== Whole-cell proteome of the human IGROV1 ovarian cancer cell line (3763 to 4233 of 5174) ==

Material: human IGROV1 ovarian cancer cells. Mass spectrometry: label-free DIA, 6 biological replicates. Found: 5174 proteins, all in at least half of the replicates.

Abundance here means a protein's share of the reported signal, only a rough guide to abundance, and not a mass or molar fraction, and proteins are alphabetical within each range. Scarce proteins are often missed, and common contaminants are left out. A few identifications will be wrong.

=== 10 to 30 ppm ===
ATP-binding cassette sub-family B member 6 (ABCB6) [Q9NP58]; ATP-binding cassette sub-family C member 5 (ABCC5) [O15440]; Abl interactor 2 (ABI2) [Q9NYB9]; Acyl-coenzyme A thioesterase 8 (ACOT8) [O14734]; Acylphosphatase-1 (ACYP1) [P07311]; Adenosine deaminase (ADA) [P00813]; ATPase family gene 2 protein homolog B (AFG2B) [Q9BVQ7]; Protein argonaute-1 (AGO1) [Q9UL18]; 1-acyl-sn-glycerol-3-phosphate acyltransferase delta (AGPAT4) [Q9NRZ5].
1-acyl-sn-glycerol-3-phosphate acyltransferase epsilon (AGPAT5) [Q9NUQ2]; Allograft inflammatory factor 1-like (AIF1L) [Q9BQI0]; A-kinase anchor protein 8 (AKAP8) [O43823]; Proline-rich AKT1 substrate 1 (AKT1S1) [Q96B36]; Delta-aminolevulinic acid dehydratase (ALAD) [P13716]; Retinaldehyde dehydrogenase 3 (ALDH1A3) [P47895]; Alpha-1,2-mannosyltransferase ALG9 (ALG9) [Q9H6U8]; Angiomotin-like protein 2 (AMOTL2) [Q9Y2J4]; Ankyrin repeat and LEM domain-containing protein 2 (ANKLE2) [Q86XL3].
Ankyrin repeat and MYND domain-containing protein 2 (ANKMY2) [Q8IV38]; tRNA endonuclease ANKZF1 (ANKZF1) [Q9H8Y5]; AP-1 complex subunit gamma-like 2 (AP1G2) [O75843]; AP-3 complex subunit mu-2 (AP3M2) [P53677]; Amyloid beta precursor like protein 2 (APLP2) [Q06481]; DNA dC->dU-editing enzyme APOBEC-3C (APOBEC3C) [Q9NRW3]; Serine/threonine-protein kinase A-Raf (ARAF) [P10398]; ADP-ribosylation factor GTPase-activating protein 3 (ARFGAP3) [Q9NP61]; Arginase-2, mitochondrial (ARG2) [P78540].
Rho GTPase-activating protein 4 (ARHGAP4) [P98171]; Rho guanine nucleotide exchange factor 10 (ARHGEF10) [O15013]; AT-rich interactive domain-containing protein 3B (ARID3B) [Q8IVW6]; E3 ubiquitin-protein ligase ARIH2 (ARIH2) [O95376]; Arylsulfatase A (ARSA) [P15289]; Ankyrin repeat and SOCS box protein 9 (ASB9) [Q96DX5]; Activating signal cointegrator 1 complex subunit 1 (ASCC1) [Q8N9N2]; ASNSD1 upstream open reading frame protein (ASDURF) [L0R819]; Histone chaperone ASF1A (ASF1A) [Q9Y294].
Cyclic AMP-dependent transcription factor ATF-2 (ATF2) [P15336]; Autophagy-related protein 9A (ATG9A) [Q7Z3C6]; V-type proton ATPase subunit F (ATP6V1F) [Q16864]; Serine/threonine-protein kinase ATR (ATR) [Q13535]; Ataxin-2 (ATXN2) [Q99700]; Aurora kinase A (AURKA) [O14965]; Beta-1,4-glucuronyltransferase 1 (B4GAT1) [O43505]; BAG family molecular chaperone regulator 5 (BAG5) [Q9UL15]; Bromodomain adjacent to zinc finger domain protein 2A (BAZ2A) [Q9UIF9].
Breast cancer anti-estrogen resistance protein 1 (BCAR1) [P56945]; 2-oxoisovalerate dehydrogenase subunit beta, mitochondrial (BCKDHB) [P21953]; Branched-chain alpha-ketoacid dehydrogenase kinase (BCKDK) [O14874]; Breakpoint cluster region protein (BCR) [P11274]; BH3-interacting domain death agonist (BID) [P55957]; Tyrosine-protein kinase Blk (BLK) [P51451]; BMP-2-inducible protein kinase (BMP2K) [Q9NSY1]; Nucleosome-remodeling factor subunit BPTF (BPTF) [Q12830]; Bromodomain-containing protein 2 (BRD2) [P25440].
Bromodomain-containing protein 3 (BRD3) [Q15059]; C1GALT1-specific chaperone 1 (C1GALT1C1) [Q96EU7]; Uncharacterized protein C1orf198 (C1orf198) [Q9H425]; C2 domain-containing protein 5 (C2CD5) [Q86YS7]; Complement C4-A (C4A/C4B) [P0C0L4]; UPF0461 protein C5orf24 (C5orf24) [Q7Z6I8]; UPF0488 protein C8orf33 (C8orf33) [Q9H7E9]; Uncharacterized protein C9orf50 (C9orf50) [Q5SZB4]; Calcium/calmodulin-dependent protein kinase type II subunit gamma (CAMK2G) [Q13555].
Soluble calcium-activated nucleotidase 1 (CANT1) [Q8WVQ1]; E3 ubiquitin-protein ligase CBL (CBL) [P22681]; Carbonyl reductase [NADPH] 3 (CBR3) [O75828]; Coiled-coil and C2 domain-containing protein 1B (CC2D1B) [Q5T0F9]; Coiled-coil domain-containing protein 85C (CCDC85C) [A6NKD9]; Cyclin-H (CCNH) [P51946]; Vacuolar fusion protein CCZ1 homolog B (CCZ1B/CCZ1) [P86790]; CD99 antigen (CD99) [P14209]; Threonylcarbamoyladenosine tRNA methylthiotransferase (CDKAL1) [Q5VV42].
CDKN2AIP N-terminal-like protein (CDKN2AIPNL) [Q96HQ2]; Major centromere autoantigen B (CENPB) [P07199]; Centrosomal protein of 131 kDa (CEP131) [Q9UPN4]; Centrosomal protein of 55 kDa (CEP55) [Q53EZ4]; Centrosomal protein of 78 kDa (CEP78) [Q5JTW2]; Ceramide transfer protein (CERT1) [Q9Y5P4]; Chromatin assembly factor 1 subunit B (CHAF1B) [Q13112]; Charged multivesicular body protein 4c (CHMP4C) [Q96CF2]; Citron Rho-interacting kinase (CIT) [O14578].
Cytoskeleton-associated protein 2 (CKAP2) [Q8WWK9]; Claudin-1 (CLDN1) [O95832]; Citramalyl-CoA lyase, mitochondrial (CLYBL) [Q8N0X4]; Conserved oligomeric Golgi complex subunit 3 (COG3) [Q96JB2]; Conserved oligomeric Golgi complex subunit 4 (COG4) [Q9H9E3]; Conserved oligomeric Golgi complex subunit 5 (COG5) [Q9UP83]; COMM domain-containing protein 10 (COMMD10) [Q9Y6G5]; COMM domain-containing protein 3 (COMMD3) [Q9UBI1]; Catechol O-methyltransferase (COMT) [P21964].
Coronin-1A (CORO1A) [P31146]; Cytochrome c oxidase subunit 7A2-like, mitochondrial (COX7A2L) [O14548]; Ceruloplasmin (CP) [P00450]; Centrosomal P4.1-associated protein (CPAP) [Q9HC77]; Copine-2 (CPNE2) [Q96FN4]; CREB-regulated transcription coactivator 2 (CRTC2) [Q53ET0]; Cryptochrome-1 (CRY1) [Q16526]; Lambda-crystallin homolog (CRYL1) [Q9Y2S2]; Casein kinase I isoform epsilon (CSNK1E) [P49674].
RNA polymerase II subunit A C-terminal domain phosphatase (CTDP1) [Q9Y5B0]; CTD small phosphatase-like protein 2 (CTDSPL2) [Q05D32]; CBP80/20-dependent translation initiation factor (CTIF) [O43310]; Catenin beta-1 (CTNNB1) [P35222]; Pro-cathepsin H (CTSH) [P09668]; Procathepsin L (CTSL) [P07711]; CTTNBP2 N-terminal-like protein (CTTNBP2NL) [Q9P2B4]; Cytoplasmic tRNA 2-thiolation protein 2 (CTU2) [Q2VPK5]; Death-associated protein kinase 1 (DAPK1) [P53355].
DCN1-like protein 5 (DCUN1D5) [Q9BTE7]; DENN domain-containing protein 10 (DENND10) [Q8TCE6]; Deoxyribose-phosphate aldolase (DERA) [Q9Y315]; Derlin-2 (DERL2) [Q9GZP9]; Diacylglycerol O-acyltransferase 1 (DGAT1) [O75907]; 2-oxoadipate dehydrogenase complex component E1 (DHTKD1) [Q96HY7]; ATP-dependent DNA/RNA helicase DHX36 (DHX36) [Q9H2U1]; Protein diaphanous homolog 2 (DIAPH2) [O60879]; Disco-interacting protein 2 homolog B (DIP2B) [Q9P265].
Homeobox protein DLX-5 (DLX5) [P56178]; Distal membrane-arm assembly complex protein 1 (DMAC1) [Q96GE9]; DnaJ homolog subfamily B member 12 (DNAJB12) [Q9NXW2]; Dynamin-binding protein (DNMBP) [Q6XZF7]; Protein DPCD (DPCD) [Q9BVM2]; Sister chromatid cohesion protein DCC1 (DSCC1) [Q9BVC3]; Denticleless protein homolog (DTL) [Q9NZJ0]; tRNA-dihydrouridine(47) synthase [NAD(P)(+)]-like (DUS3L) [Q96G46]; Protein ecdysoneless homolog (ECD) [O95905].
Enhancer of mRNA-decapping protein 3 (EDC3) [Q96F86]; Eukaryotic elongation factor 2 kinase (EEF2K) [O00418]; Selenocysteine-specific elongation factor (EEFSEC) [P57772]; Ephrin-B1 (EFNB1) [P98172]; Eukaryotic translation initiation factor 4E type 2 (EIF4E2) [O60573]; Eukaryotic translation initiation factor 4E-binding protein 1 (EIF4EBP1) [Q13541]; RNA polymerase II elongation factor ELL (ELL) [P55199]; Echinoderm microtubule-associated protein-like 3 (EML3) [Q32P44]; Epsin-2 (EPN2) [O95208].
Endoplasmic reticulum-Golgi intermediate compartment protein 2 (ERGIC2) [Q96RQ1]; ERI1 exoribonuclease 3 (ERI3) [O43414]; ESF1 homolog (ESF1) [Q9H501]; Ethanolamine kinase 1 (ETNK1) [Q9HBU6]; Exocyst complex component 1 (EXOC1) [Q9NV70]; Exocyst complex component 3 (EXOC3) [O60645]; Exocyst complex component 6 (EXOC6) [Q8TAG9]; Exosome complex component CSL4 (EXOSC1) [Q9Y3B2]; Tissue factor (F3) [P13726].
40-kDa huntingtin-associated protein (F8A1) [P23610]; F-box/WD repeat-containing protein 11 (FBXW11) [Q9UKB1]; Four and a half LIM domains protein 1 (FHL1) [Q13642]; Flotillin-1 (FLOT1) [O75955]; Fructosamine-3-kinase (FN3K) [Q9H479]; Formin-binding protein 4 (FNBP4) [Q8N3X1]; Fibronectin type III domain-containing protein 3B (FNDC3B) [Q53EP0]; Protein farnesyltransferase subunit beta (FNTB) [P49356]; Ferritin heavy chain (FTH1) [P02794].
Ferritin light chain (FTL) [P02792]; UAP56-interacting factor (FYTTD1) [Q96QD9]; GRB2-associated-binding protein 2 (GAB2) [Q9UQC2]; Gamma-aminobutyric acid receptor-associated protein-like 2 (GABARAPL2) [P60520]; Polypeptide N-acetylgalactosaminyltransferase 1 (GALNT1) [Q10472]; Galactose-1-phosphate uridylyltransferase (GALT) [P07902]; Gigaxonin (GAN) [Q9H2C0]; Glutamine amidotransferase-like class 1 domain-containing protein 1 (GATD1) [Q8NB37]; Grancalcin (GCA) [P28676].
FAD-linked sulfhydryl oxidase ALR (GFER) [P55789]; ADP-ribosylation factor-binding protein GGA1 (GGA1) [Q9UJY5]; ADP-ribosylation factor-binding protein GGA2 (GGA2) [Q9UJY4]; ADP-ribosylation factor-binding protein GGA3 (GGA3) [Q9NZ52]; Vitamin K-dependent gamma-carboxylase (GGCX) [P38435]; Glutathione hydrolase 7 (GGT7) [Q9UJ14]; mRNA export factor GLE1 (GLE1) [Q53GS7]; Glutaredoxin-1 (GLRX) [P35754]; Glycosyltransferase 8 domain-containing protein 1 (GLT8D1) [Q68CQ7].
Dihydroxyacetone phosphate acyltransferase (GNPAT) [O15228]; Glucosamine-6-phosphate deaminase 2 (GNPDA2) [Q8TDQ7]; Golgi phosphoprotein 3 (GOLPH3) [Q9H4A6]; Vesicle transport protein GOT1B (GOLT1B) [Q9Y3E0]; Glycerol-3-phosphate acyltransferase 3 (GPAT3) [Q53EU6]; G patch domain-containing protein 4 (GPATCH4) [Q5T3I0]; Glypican-4 (GPC4) [O75487]; Alanine aminotransferase 2 (GPT2) [Q8TD30]; GRIP1-associated protein 1 (GRIPAP1) [Q4V328].
Beta-adrenergic receptor kinase 1 (GRK2) [P25098]; Glutathione S-transferase Mu 2 (GSTM2) [P28161]; Maleylacetoacetate isomerase (GSTZ1) [O43708]; General transcription factor IIH subunit 2 (GTF2H2/GTF2H2C) [Q13888]; General transcription factor IIH subunit 4 (GTF2H4) [Q92759]; Putative GTP-binding protein 6 (GTPBP6) [O43824]; G2 and S phase-expressed protein 1 (GTSE1) [Q9NYZ3]; HAUS augmin-like complex subunit 5 (HAUS5) [O94927]; Histone deacetylase 7 (HDAC7) [Q8WUI4].
Hepatoma-derived growth factor-related protein 3 (HDGFL3) [Q9Y3E1]; Abasic site processing protein HMCES (HMCES) [Q96FZ2]; Homeobox protein Hox-C8 (HOXC8) [P31273]; Inactive hydroxysteroid dehydrogenase-like protein 1 (HSDL1) [Q3SXM5]; Heat shock factor protein 1 (HSF1) [Q00613]; Huntingtin (HTT) [P42858]; Iron-sulfur cluster assembly factor IBA57, mitochondrial (IBA57) [Q5T440]; Isocitrate dehydrogenase [NAD] subunit gamma, mitochondrial (IDH3G) [P51553]; Interferon-induced 35 kDa protein (IFI35) [P80217].
Interferon-induced protein with tetratricopeptide repeats 5 (IFIT5) [Q13325]; Immunoglobulin superfamily member 8 (IGSF8) [Q969P0]; Integrator complex subunit 6 (INTS6) [Q9UL03]; Interferon regulatory factor 2-binding protein 1 (IRF2BP1) [Q8IU81]; Integrin alpha-6 (ITGA6) [P23229]; Integral membrane protein 2B (ITM2B) [Q9Y287]; Intersectin-1 (ITSN1) [Q15811]; 3-ketodihydrosphingosine reductase (KDSR) [Q06136]; Alpha-ketoglutarate dehydrogenase component 4 (KGD4) [P82909].
Kinesin-like protein KIF14 (KIF14) [Q15058]; Kinesin-like protein KIF1B (KIF1B) [O60333]; Kinesin light chain 2 (KLC2) [Q9H0B6]; Kinesin light chain 4 (KLC4) [Q9NSK0]; Kelch domain-containing protein 4 (KLHDC4) [Q8TBB5]; Kelch-like protein 13 (KLHL13) [Q9P2N7]; Kelch-like protein 14 (KLHL14) [Q9P2G3]; tRNA wybutosine-synthesizing protein 4 (LCMT2) [O60294]; Low-density lipoprotein receptor (LDLR) [P01130].
LIM domain-containing protein 1 (LIMD1) [Q9UGP4]; VIP36-like protein (LMAN2L) [Q9H0V9]; Leucine-rich repeat-containing protein 1 (LRRC1) [Q9BTT6]; Protein LSM14 homolog B (LSM14B) [Q9BX40]; Acyl-protein thioesterase 2 (LYPLA2) [O95372]; Protein LZIC (LZIC) [Q8WZA0]; Mannosyl-oligosaccharide 1,2-alpha-mannosidase IB (MAN1A2) [O60476]; MAP kinase-activated protein kinase 2 (MAPKAPK2/MAPKAPK3) [P49137]; Myristoylated alanine-rich C-kinase substrate (MARCKS) [P29966].
Germinal-center associated nuclear protein (MCM3AP) [O60318]; Enoyl-[acyl-carrier-protein] reductase, mitochondrial (MECR) [Q9BV79]; Mediator of RNA polymerase II transcription subunit 1 (MED1) [Q15648]; Mediator of RNA polymerase II transcription subunit 20 (MED20) [Q9H944]; Menin (MEN1) [O00255]; RNA-binding protein MEX3D (MEX3D) [Q86XN8]; Major facilitator superfamily domain-containing protein 10 (MFSD10) [Q14728]; Alpha-1,3-mannosyl-glycoprotein 2-beta-N-acetylglucosaminyltransferase (MGAT1) [P26572]; Microsomal glutathione S-transferase 1 (MGST1) [P10620].
[F-actin]-monooxygenase MICAL3 (MICAL3) [Q7RTP6]; MICAL-like protein 2 (MICALL2) [Q8IY33]; Calcium uptake protein 2, mitochondrial (MICU2) [Q8IYU8]; Misshapen-like kinase 1 (MINK1) [Q8N4C8]; GATOR2 complex protein MIOS (MIOS) [Q9NXC5]; E3 ubiquitin-protein ligase makorin-2 (MKRN2) [Q9H000]; Methylmalonic aciduria type A protein, mitochondrial (MMAA) [Q8IVH4]; Molybdopterin synthase catalytic subunit (MOCS2) [O96007]; U3 small nucleolar ribonucleoprotein protein MPP10 (MPHOSPH10) [O00566].
rRNA methyltransferase 1, mitochondrial (MRM1) [Q6IN84]; Large ribosomal subunit protein uL14m (MRPL14) [Q6P1L8]; Large ribosomal subunit protein bL33m (MRPL33) [O75394]; Small ribosomal subunit protein bS18m (MRPS18C) [Q9Y3D5]; Small ribosomal subunit protein bS21m (MRPS21) [P82921]; Small ribosomal subunit protein mS35 (MRPS35) [P82673]; Metal-response element-binding transcription factor 2 (MTF2) [Q9Y483]; Methylenetetrahydrofolate reductase (NADPH) (MTHFR) [P42898]; 5-formyltetrahydrofolate cyclo-ligase (MTHFS) [P49914].
Methionine synthase (MTR) [Q99707]; Metaxin-3 (MTX3) [Q5HYI7]; Multivesicular body subunit 12A (MVB12A) [Q96EY5]; Mevalonate kinase (MVK) [Q03426]; Matrix-remodeling-associated protein 7 (MXRA7) [P84157]; N-alpha-acetyltransferase 20 (NAA20) [P61599]; Gamma-soluble NSF attachment protein (NAPG) [Q99747]; Probable N-acetyltransferase 14 (NAT14) [Q8WUY8]; NBAS subunit of NRZ tethering complex (NBAS) [A2RRP1].
Nuclear receptor coactivator 2 (NCOA2) [Q15596]; Nuclear receptor corepressor 2 (NCOR2) [Q9Y618]; Protein NDRG1 (NDRG1) [Q92597]; NADH dehydrogenase [ubiquinone] 1 alpha subcomplex subunit 7 (NDUFA7) [O95182]; Adaptin ear-binding coat-associated protein 1 (NECAP1) [Q8NC96]; Protein NEDD1 (NEDD1) [Q8NHV4]; NFATC2-interacting protein (NFATC2IP) [Q8NCF5]; Nuclear factor 1 C-type (NFIC) [P08651]; Protein Niban 1 (NIBAN1) [Q9BZQ8].
Neuroligin-4, X-linked (NLGN4X) [Q8N0W4]; NAD(P) transhydrogenase, mitochondrial (NNT) [Q13423]; H/ACA ribonucleoprotein complex subunit 3 (NOP10) [Q9NPE3]; Probable aminopeptidase NPEPL1 (NPEPL1) [Q8NDH3]; Neuropilin-1 (NRP1) [O14786]; Cytosolic 5'-nucleotidase 3A (NT5C3A) [Q9H0P0]; NAD-capped RNA hydrolase NUDT12 (NUDT12) [Q9BQG2]; Kinetochore protein Nuf2 (NUF2) [Q9BZD4]; Nuclear valosin-containing protein-like (NVL) [O15381].
OCIA domain-containing protein 2 (OCIAD2) [Q56VL3]; Origin recognition complex subunit 3 (ORC3) [Q9UBD5]; Origin recognition complex subunit 4 (ORC4) [O43929]; Origin recognition complex subunit 5 (ORC5) [O43913]; Oxysterol-binding protein-related protein 8 (OSBPL8) [Q9BZF1]; Oxysterol-binding protein-related protein 9 (OSBPL9) [Q96SU4]; Deubiquitinase OTUD6B (OTUD6B) [Q8N6M0]; OTU domain-containing protein 7B (OTUD7B) [Q6GQQ9]; Mitochondrial inner membrane protein OXA1L (OXA1L) [Q15070].
Prolyl 3-hydroxylase 2 (P3H2) [Q8IVL5]; Endoplasmic reticulum protein SC65 (P3H4) [Q92791]; Platelet-activating factor acetylhydrolase 2, cytoplasmic (PAFAH2) [Q99487]; Paralemmin-1 (PALM) [O75781]; Protein PALS1 (PALS1) [Q8N3R9]; Presenilin-associated rhomboid-like protein, mitochondrial (PARL) [Q9H300]; Poly [ADP-ribose] polymerase 2 (PARP2) [Q9UGN5]; Protein PAT1 homolog 1 (PATL1) [Q86TB9]; Programmed cell death protein 2-like (PDCD2L) [Q9BRP1].
PDZ and LIM domain protein 2 (PDLIM2) [Q96JY6]; [Pyruvate dehydrogenase [acetyl-transferring]]-phosphatase 1, mitochondrial (PDP1) [Q9P0J1]; Peroxisomal membrane protein 11B (PEX11B) [O96011]; Peroxisomal membrane protein PEX16 (PEX16) [Q9Y5Y5]; Peroxisomal targeting signal 1 receptor (PEX5) [P50542]; Phosphatase and actin regulator 4 (PHACTR4) [Q8IZ21]; Polyhomeotic-like protein 3 (PHC3) [Q8NDX5]; PHD finger protein 10 (PHF10) [Q8WUB8]; Piezo-type mechanosensitive ion channel component 1 (PIEZO1) [Q92508].
Phosphatidylinositol 3-kinase catalytic subunit type 3 (PIK3C3) [Q8NEB9]; Phosphoinositide 3-kinase regulatory subunit 4 (PIK3R4) [Q99570]; Phosphatidylinositol 4-phosphate 5-kinase type-1 alpha (PIP5K1A) [Q99755]; Phospholipase B-like 1 (PLBD1) [Q6P4A8]; Pleckstrin homology domain-containing family F member 1 (PLEKHF1) [Q96S99]; Pleckstrin homology domain-containing family F member 2 (PLEKHF2) [Q9H8W4]; Pleckstrin homology domain-containing family G member 3 (PLEKHG3) [A1L390]; Plasminogen receptor (KT) (PLGRKT) [Q9HBL7]; Patatin-like phospholipase domain-containing protein 2 (PNPLA2) [Q96AD5].
DNA-directed RNA polymerase III subunit RPC3 (POLR3C) [Q9BUI4]; Proteasome maturation protein (POMP) [Q9Y244]; Ribonuclease P/MRP protein subunit POP5 (POP5) [Q969H6]; RING-type E3 ubiquitin-protein ligase PPIL2 (PPIL2) [Q13356]; Peptidyl-prolyl cis-trans isomerase-like 3 (PPIL3) [Q9H2H8]; Serine/threonine-protein phosphatase 2A 56 kDa regulatory subunit gamma isoform (PPP2R5C) [Q13362]; Peptidylprolyl isomerase domain and WD repeat-containing protein 1 (PPWD1) [Q96BP3]; DNA primase small subunit (PRIM1) [P49642]; Protein kinase C alpha type (PRKCA) [P17252].
Serine/threonine-protein kinase D2 (PRKD2) [Q9BZL6]; Serine/threonine-protein kinase PRP4 homolog (PRP4K) [Q13523]; Proline-rich protein 36 (PRR36) [Q9H6K5]; Prosaposin (PSAP) [P07602]; PSME3-interacting protein (PSME3IP1) [Q9GZU8]; Prostaglandin reductase 2 (PTGR2) [Q8N8N7]; Tyrosine-protein phosphatase non-receptor type 2 (PTPN2) [P17706]; Pumilio homolog 2 (PUM2) [Q8TB72]; Peroxisomal membrane protein 2 (PXMP2) [Q9NR77].
Sulfhydryl oxidase 1 (QSOX1) [O00391]; Ras-related protein Rab-32 (RAB32) [Q13637]; Rab3 GTPase-activating protein catalytic subunit (RAB3GAP1) [Q15042]; Ras-related protein Rab-8A (RAB8A) [P61006]; Rab GTPase-binding effector protein 1 (RABEP1) [Q15276]; Rab5 GDP/GTP exchange factor (RABGEF1) [Q9UJ41]; Ras-related protein Ral-B (RALB) [P11234]; Ral GTPase-activating protein subunit beta (RALGAPB) [Q86X10]; RNA guanine-N7 methyltransferase activating subunit (RAMAC) [Q9BTL3].
Ran-binding protein 10 (RANBP10) [Q6VN20]; Ras GTPase-activating protein 1 (RASA1) [P20936]; RNA-binding protein 27 (RBM27) [Q9P2N5]; RNA-binding protein 42 (RBM42) [Q9BTD8]; RNA-binding protein 6 (RBM6) [P78332]; RNA-binding motif protein, X-linked 2 (RBMX2) [Q9Y388]; Proto-oncogene c-Rel (REL) [Q04864]; Reticulophagy regulator 3 (RETREG3) [Q86VR2]; All-trans-retinol 13,14-reductase (RETSAT) [Q6NUM9].
DNA-binding protein RFX5 (RFX5) [P48382]; Rho-related GTP-binding protein RhoB (RHOB) [P62745]; Ras and Rab interactor 1 (RIN1) [Q13671]; E3 ubiquitin-protein ligase RING1 (RING1) [Q06587]; Regulator of microtubule dynamics protein 1 (RMDN1) [Q96DB5]; E3 ubiquitin-protein ligase RNF31 (RNF31) [Q96EP0]; Ribose-5-phosphate isomerase (RPIA) [P49247]; Regulatory-associated protein of mTOR (RPTOR) [Q8N122]; Ras-related protein R-Ras (RRAS) [P10301].
Ribosomal RNA-processing protein 8 (RRP8) [O43159]; Replication termination factor 2 (RTF2) [Q9BY42]; SR-related and CTD-associated factor 8 (SCAF8) [Q9UPN6]; Sec1 family domain-containing protein 2 (SCFD2) [Q8WU76]; Sex comb on midleg-like protein 2 (SCML2) [Q9UQR0]; SCY1-like protein 2 (SCYL2) [Q6P3W7]; Syndecan-1 (SDC1) [P18827]; Syntenin-1 (SDCBP) [O00560]; Serine dehydratase-like (SDSL) [Q96GA7].
Protein sel-1 homolog 1 (SEL1L) [Q9UBV2]; Splicing factor, suppressor of white-apricot homolog (SFSWAP) [Q12872]; Sideroflexin-2 (SFXN2) [Q96NB2]; SHC SH2 domain-binding protein 1 (SHCBP1) [Q8NEM2]; Protein Shroom3 (SHROOM3) [Q8TF72]; Signal-induced proliferation-associated 1-like protein 3 (SIPA1L3) [O60292]; S-phase kinase-associated protein 2 (SKP2) [Q13309]; Solute carrier family 35 member E1 (SLC35E1) [Q96K37]; Sugar phosphate exchanger 3 (SLC37A3) [Q8NCC5].
Mothers against decapentaplegic homolog 2 (SMAD2) [Q15796]; Mothers against decapentaplegic homolog 4 (SMAD4) [Q13485]; Serine/threonine-protein kinase SMG1 (SMG1) [Q96Q15]; Nonsense-mediated mRNA decay factor SMG8 (SMG8) [Q8ND04]; Small integral membrane protein 20 (SMIM20) [Q8N5G0]; Sorting nexin-7 (SNX7) [Q9UNH6]; Sterol O-acyltransferase 1 (SOAT1) [P35610]; Spermatogenesis-associated protein 20 (SPATA20) [Q8TB22]; Kinetochore protein Spc25 (SPC25) [Q9HBM1].
Protein Spindly (SPDL1) [Q96EA4]; Cytospin-A (SPECC1L) [Q69YQ0]; Protein spinster homolog 1 (SPNS1) [Q9H2V7]; Protein sprouty homolog 1 (SPRY1) [O43609]; SPRY domain-containing protein 7 (SPRYD7) [Q5W111]; Serum response factor-binding protein 1 (SRFBP1) [Q8NEF9]; Cohesin subunit SA-2 (STAG2) [Q8N3U4]; START domain-containing protein 10 (STARD10) [Q9Y365]; Signal transducer and activator of transcription 5B (STAT5B) [P51692].
Serine/threonine-protein kinase 38 (STK38) [Q15208]; Serine/threonine-protein kinase 4 (STK4/STK3) [Q13043]; Stomatin (STOM) [P27105]; Striatin-interacting protein 1 (STRIP1) [Q5VSL9]; Syntaxin-8 (STX8) [Q9UNK0]; SUN domain-containing protein 2 (SUN2) [Q9UH99]; Polycomb protein SUZ12 (SUZ12) [Q15022]; Rho GTPase-activating protein SYDE1 (SYDE1) [Q6ZW31]; SUZ RNA-binding domain-containing (SZRD1) [Q7Z422].
Transforming acidic coiled-coil-containing protein 3 (TACC3) [Q9Y6A5]; Protein TANC1 (TANC1) [Q9C0D5]; Protein TASOR (TASOR) [Q9UK61]; TBC1 domain family member 23 (TBC1D23) [Q9NUY8]; Serine/threonine-protein kinase TBK1 (TBK1) [Q9UHD2]; V-type proton ATPase 116 kDa subunit a 3 (TCIRG1) [Q13488]; Telomere length regulation protein TEL2 homolog (TELO2) [Q9Y4R8]; Trans-Golgi network integral membrane protein 2 (TGOLN2) [O43493]; Trimethylguanosine synthase (TGS1) [Q96RS0].
Threonine synthase-like 1 (THNSL1) [Q8IYQ7]; Protein timeless homolog (TIMELESS) [Q9UNS1]; Mitochondrial import inner membrane translocase subunit Tim10 (TIMM10) [P62072]; Mitochondrial import inner membrane translocase subunit Tim21 (TIMM21) [Q9BVV7]; Tight junction-associated protein 1 (TJAP1) [Q5JTD0]; Transmembrane emp24 domain-containing protein 5 (TMED5) [Q9Y3A6]; BOS complex subunit TMEM147 (TMEM147) [Q9BVK8]; Mechanosensitive cation channel TMEM63A (TMEM63A) [O94886]; TNF receptor-associated factor 2 (TRAF2) [Q12933].
TRAF-type zinc finger domain-containing protein 1 (TRAFD1) [O14545]; Trafficking protein particle complex subunit 12 (TRAPPC12) [Q8WVT3]; E3 ubiquitin-protein ligase TRIM38 (TRIM38) [O00635]; E3 ubiquitin-protein ligase TRIM56 (TRIM56) [Q9BRZ2]; TSC22 domain family protein 1 (TSC22D1) [Q15714]; Tetratricopeptide repeat protein 39C (TTC39C) [Q8N584]; Thioredoxin-like protein 4A (TXNL4A) [P83876]; Ubiquitin-associated domain-containing protein 2 (UBAC2) [Q8NBM4]; Ubiquitin-conjugating enzyme E2 A (UBE2A) [P49459].
Ubiquitin conjugation factor E4 B (UBE4B) [O95155]; E3 ubiquitin-protein ligase UBR1 (UBR1) [Q8IWV7]; E3 ubiquitin-protein ligase UHRF1 (UHRF1) [Q96T88]; Ubiquinol-cytochrome c reductase complex assembly factor 2 (UQCC2) [Q9BRT2]; Cytochrome b-c1 complex subunit 6, mitochondrial (UQCRH) [P07919]; Ubiquitin carboxyl-terminal hydrolase 16 (USP16) [Q9Y5T5]; Ubiquitin carboxyl-terminal hydrolase 36 (USP36) [Q9P275]; rRNA-processing protein UTP23 homolog (UTP23) [Q9BRU9]; UDP-glucuronic acid decarboxylase 1 (UXS1) [Q8NBZ7].
Vesicle-associated membrane protein 3 (VAMP3) [Q15836]; Deubiquitinating protein VCPIP1 (VCPIP1) [Q96JH7]; Vacuolar protein sorting-associated protein 18 homolog (VPS18) [Q9P253]; VPS35 endosomal protein-sorting factor-like (VPS35L) [Q7Z3J2]; Vacuolar protein sorting-associated protein 52 homolog (VPS52) [Q8N1B4]; Vacuolar protein sorting-associated protein 53 homolog (VPS53) [Q5VIR6]; Actin-binding protein WASF1 (WASF1) [Q92558]; WD repeat and FYVE domain-containing protein 1 (WDFY1) [Q8IWB7]; WD repeat-containing protein 13 (WDR13) [Q9H1Z4].
WD repeat-containing protein 26 (WDR26) [Q9H7D7]; tRNA (guanine-N(7)-)-methyltransferase non-catalytic subunit WDR4 (WDR4) [P57081]; WD repeat-containing protein 44 (WDR44) [Q5JSH3]; WD repeat domain phosphoinositide-interacting protein 3 (WDR45B) [Q5MNZ6]; WD repeat-containing protein 48 (WDR48) [Q8TAF3]; Solute carrier family 53 member 1 (XPR1) [Q9UBH6]; 5'-3' exoribonuclease 1 (XRN1) [Q8IZH2]; YEATS domain-containing protein 4 (YEATS4) [O95619]; YTH domain-containing protein 1 (YTHDC1) [Q96MU7].
YTH domain-containing family protein 1 (YTHDF1) [Q9BYJ9]; Palmitoyltransferase ZDHHC13 (ZDHHC13) [Q8IUH4]; mRNA decay activator protein ZFP36L2 (ZFP36L2) [P47974]; E3 ubiquitin-protein ligase ZFP91 (ZFP91) [Q96JP5]; CAAX prenyl protease 1 homolog (ZMPSTE24) [O75844]; Zinc finger MYM-type protein 2 (ZMYM2) [Q9UBW7]; MYND-type zinc finger-containing chromatin reader ZMYND8 (ZMYND8) [Q9ULU4]; Zinc finger protein 148 (ZNF148) [Q9UQR1]; Zinc finger protein 22 (ZNF22) [P17026].
Zinc finger protein 629 (ZNF629) [Q9UEG4]; Zinc-regulated GTPase metalloprotein activator 1B (ZNG1B/ZNG1A) [Q8IUF1]; Zinc finger protein ZPR1 (ZPR1) [O75312].